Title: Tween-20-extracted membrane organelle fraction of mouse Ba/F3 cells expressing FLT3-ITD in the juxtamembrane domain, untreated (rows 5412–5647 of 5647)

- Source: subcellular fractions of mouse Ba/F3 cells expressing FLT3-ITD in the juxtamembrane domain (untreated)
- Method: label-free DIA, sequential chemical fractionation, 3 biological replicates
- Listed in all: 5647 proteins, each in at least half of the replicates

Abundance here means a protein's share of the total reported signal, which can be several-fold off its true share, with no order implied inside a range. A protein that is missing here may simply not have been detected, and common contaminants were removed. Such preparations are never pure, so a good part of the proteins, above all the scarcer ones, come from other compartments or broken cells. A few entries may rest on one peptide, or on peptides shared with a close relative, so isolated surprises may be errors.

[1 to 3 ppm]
- Abcb1b
- Abl2
- Acvr1b
- Aff3
- Agap3
- Ahdc1
- Alg14
- Alkbh1
- Ankrd40
- Ap4b1
- Ap4e1
- Ap4s1
- Ap5z1
- Apopt1
- Arf2
- Arhgap28
- Arhgap29
- Arhgap9
- Arid5a
- Arsk
- Arv1
- Asxl1
- Atpif1
- B4galnt4
- B4galt7
- Bend3
- Bhlhe40
- Brd9
- Casc3
- Ccdc126
- Ccdc186
- Ccl9
- Cd151
- Cenpa
- Cenpc
- Cep350
- Chchd7
- Clasrp
- Clec4a4
- Clk2
- Cnot6
- Cradd
- Daam1
- Dcun1d3
- Ddb2
- Dennd1a
- Dennd2d
- Depdc7
- Dgcr8
- Dhx34
- Dtl
- Dusp12
- Ebpl
- Ehbp1
- Elovl6
- Entpd7
- Epb41l5
- Epsti1
- Exoc6
- F11r
- Fam83h
- Fastkd1
- Fbxw11
- Flywch1
- Foxp4
- Fyco1
- Gata1
- Gli2
- Gm5416
- Grb7
- Grk6
- Gtf2h2
- Haus8
- Hira
- Hltf
- Homer3
- Ibtk
- Il2rg
- Il34
- Inip
- Irf5
- Isg20
- Jak2
- Katna1
- Kcnk5
- Kcnq5
- Kctd1
- Kctd10
- Kdm1b
- Kif18b
- Klf13
- Lin54
- Lrrc8d
- Lyl1
- Mad2l2
- Manbal
- Map2k7
- Mcoln1
- Mettl5
- Mgat5
- Mmaa
- Mms22l
- Mmtag2
- Mppe1
- Mst1
- Myo1f
- Naa60
- Nf2
- Nfx1
- Ninj1
- Nop9
- Nrip1
- Nsrp1
- Ntng2
- Nupl2
- Ocrl
- Orai2
- Otud7b
- Papolg
- Patz1
- Paxip1
- Pbx2
- Peak1
- Pear1
- Pex7
- Pias1
- Pkp4
- Plekhm1
- Pop5
- Pphln1
- Prkab2
- Prkag1
- Pwwp2a
- Rasa2
- Rb1cc1
- Rfx7
- Rgl2
- Ric8b
- Rlf
- Rnf138
- Rnf167
- Rnf214
- Rnf26
- Rraga
- Runx2
- Samd9l
- Scaf1
- Scnm1
- Sec14l1
- Secisbp2
- Sema4a
- Sema6b
- Senp1
- Serpine1
- Sgf29
- Sgk3
- Sgo2
- Shank3
- Shprh
- Sin3b
- Sinhcaf
- Ska2
- Sla
- Slc1a3
- Slc35f6
- Slc39a1
- Slc6a9
- Smg8
- Snrnp35
- Snrpb
- Snx13
- Spg11
- Spred1
- Stk11ip
- Stk25
- Taf1
- Taf11
- Tbc1d24
- Tcf25
- Terf2
- Terf2ip
- Tfap4
- Tgfbr2
- Tipin
- Tmem40
- Tnip1
- Tnk2
- Tonsl
- Traf2
- Trappc10
- Trip4
- Troap
- Trpm4
- Tspan4
- Ttc17
- Ubr3
- Upf3b
- Usp3
- Usp38
- Utp23
- Vipr2
- Wdr24
- Wdr74
- Wdr81
- Zbtb14
- Zc3h7b
- Zfp217
- Zfp654
- Znf131
- Znf318
- Znf568
- Znf592
- Znf598

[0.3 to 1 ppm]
- Aff1
- Ddx19b
- Dgka
- Dnase1l1
- Dop1b
- Fbxo5
- Glb1l
- Ing5
- Kcna3
- Kdm7a
- Leprot
- Med12
- Mlx
- Mr1
- Neu3
- Plekha8
- Slc23a2
- Smg5
- Spire2
- Topors
- Trdmt1
- Znf668
- Zzz3